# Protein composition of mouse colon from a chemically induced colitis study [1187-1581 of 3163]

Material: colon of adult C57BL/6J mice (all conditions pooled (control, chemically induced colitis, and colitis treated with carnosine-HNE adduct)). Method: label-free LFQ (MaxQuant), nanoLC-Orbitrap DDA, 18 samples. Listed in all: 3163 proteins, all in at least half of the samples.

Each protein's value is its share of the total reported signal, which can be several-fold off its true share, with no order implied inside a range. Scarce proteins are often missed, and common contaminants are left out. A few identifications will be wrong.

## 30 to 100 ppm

• Abcf1
• Acaca
• Acbd3
• Acot7
• Acp1
• Acsl1
• Acss2
• Actl6a
• Actr1a
• Ada
• Add3
• Adss2
• Ahsa1
• Aimp2
• Ak1
• Akr7a2
• Ankfy1
• Anp32e
• Anpep
• Anxa13
• Ap1m2
• Ap3b1
• Api5
• Apoe
• Appl2
• Arfgap3
• Arfip1
• Arl8b
• As3mt
• Asah1
• Asl
• Asns
• Asph
• Atad3a
• Atox1
• Atp2b1
• Atp5me
• Atp6v0c
• Atp6v1e1
• B2m
• B3galt5
• B3gnt3
• B4galnt2
• Blmh
• Bphl
• Bpnt1
• Bub3
• Bzw1
• C1galt1
• C1galt1c1
• Ca4
• Cacybp
• Calm3/Calm2/Calm1
• Cant1
• Capn13
• Casp1
• Casp8
• Cavin2
• Ccar2
• Ccdc47
• Cd44
• Cd81
• Cd9
• Ceacam1
• Cenpv
• Chmp4b
• Chst4
• Cisd1
• Cldn7
• Clta
• Cluh
• Cnn2
• Cnn3
• Cnnm4
• Cnpy2
• Col14a1
• Col15a1
• Col1a2
• Comt
• Copg2
• Cops2
• Cops3
• Copz1
• Coro7
• Cox5b
• Cpa3
• Cpne1
• Creld2
• Crk
• Cryl1
• Csrp2
• Cth
• Ctss
• Cttn
• Cyb5a
• Cybb
• Dazap1
• Dbt
• Ddah2
• Ddt
• Ddx39a
• Dek
• Dhrs1
• Diaph1
• Dmd
• Dnaja1
• Dnajc13
• Dsc2
• Dync1li1
• Dynll2
• Ebp
• Ecpas
• Eea1
• Eif1
• Eif3g
• Eif4a2
• Eif4b
• Eif4g2
• Eif5
• Eif5b
• Elane
• Elob
• Emd
• Eno3
• Epb41l2
• Eps8
• Erh
• Erlin2
• Ero1a
• Esyt2
• Fabp5
• Faf2
• Fah
• Fam162a
• Farsa
• Fau
• Fcsk
• Fermt3
• Fetub
• Fkbp5
• Fmo2
• Fut2
• G3bp2
• Galnt3
• Galnt4
• Gbf1
• Gdpd1
• Get3
• Glipr2
• Glrx3
• Gls
• Gnai3
• Gnaq
• Gnas
• Gpx3
• Grb2
• Grhpr
• Gstk1
• Gstt1
• Gstt3
• Gyg1
• H2-Ab1
• H2bc7/H2bc12/Hist1h2bp/…
• Hars1
• Hcfc1
• Hexa
• Hibch
• Hmgcs1
• Hnrnpll
• Hnrnpul1
• Hrg
• Hspa2
• Hspa4l
• Hspb7
• Huwe1
• Ide
• Idi1
• Ifitm3
• Ighm
• Igkv1-117
• Ilf2
• Impdh2
• Isoc1
• Isoc2a
• Ist1
• Isyna1
• Itga2
• Itga3
• Itga7
• Itgav
• Itgb3
• Ivd
• Jchain
• Kctd12
• Kif13b
• Lama2
• Lamp1
• Llgl2
• Lrba
• Lrg1
• Lypla2
• Man2a1
• Mat2b
• Mcm3
• Mcptl/Mcpt9
• Mdp1
• Me1
• Metap1
• Metap2
• Mical1
• Mif
• Misp
• Mpc2
• Msra
• Mta2
• Mtco1
• Mtdh
• Mthfd1l
• Mtnd4
• Mtnd5
• Myadm
• Myo15b
• Myo18a
• Myo1b
• Myof
• Naa15
• Napa
• Naxd
• Naxe
• Ndufa2
• Ndufa5
• Ndufb11
• Ndufb6
• Ndufb7
• Ndufc2
• Ndufs5
• Ndufs6
• Ndufs8
• Nherf1
• Nipsnap2
• Nipsnap3b
• Nmt1
• Nomo1
• Npc2
• Nptn
• Nsdhl
• Nsun2
• Nt5c
• Nudc
• Nudt21
• Numa1
• Nutf2
• Orm1
• Osbp
• Ostc
• Ostf1
• Otub1
• Pacsin2
• Pafah1b2
• Parp1
• Pcbd1
• Pcyox1
• Pdlim4
• Picalm
• Pitrm1
• Pklr
• Plcd1
• Plcg2
• Plp2
• Plpbp
• Plxnb2
• Pon3
• Ppid
• Ppp1ca
• Ppp1r12b
• Ppp1r12c
• Ppp1r7
• Ppp2r2a
• Ppp3ca
• Ppt1
• Prkacb
• Prkar1a
• Prkcd
• Prkg1
• Prmt1
• Prph
• Prpsap1
• Psmb7
• Psmb8
• Psmd5
• Psmd8
• Ptbp3
• Ptgs1
• Ptms
• Ptpa
• Ptprc
• Puf60
• Pxn
• Pycr2
• Pygl
• Qdpr
• Qsox1
• Ralb
• Rangap1
• Rbm14
• Rbm39
• Rbm47
• Rcc1
• Reep5
• Rer1
• Rexo2
• Rock2
• Rpl36a
• Rps6ka3
• Ruvbl2
• S100a6
• Sae1
• Sar1b
• Sf1
• Sf3a1
• Sf3a3
• Sgcd
• Sh3bgrl
• Slc16a1
• Slc1a5
• Slc25a13
• Slc25a20
• Slc25a35
• Slc39a7
• Slc4a1
• Smc3
• Smpd4
• Snrpa
• Snrpf
• Snrpn/Snrpb
• Snu13
• Snx1
• Snx3
• Snx6
• Spcs1
• Spcs3
• Spon1
• Srm
• Srp68
• Srp72
• Srsf6
• Srsf7
• Ssr1
• Ssr3
• Ssrp1
• St3gal6
• Stat1
• Stim1
• Stoml2
• Strap
• Stt3b
• Sult1b1
• Sult1d1
• Sun2
• Supt16h
• Susd2
• Syk
• Tbcb
• Tcea1
• Tecr
• Tfg
• Thbs1
• Thop1
• Thy1
• Tmem14c
• Tmem43
• Tmem87a
• Tnxb
• Tomm70
• Top1
• Tpd52l2
• Tpp2
• Tpr
• Tra2b
• Tradd
• Tsn
• Ttc38
• U2af1
• Uba2
• Uba5
• Ube2i
• Ube2k
• Ubr4
• Unc45a
• Usp9x
• Vamp3
• Vps4b
• Vwa8
• Zdbf2
• Zyx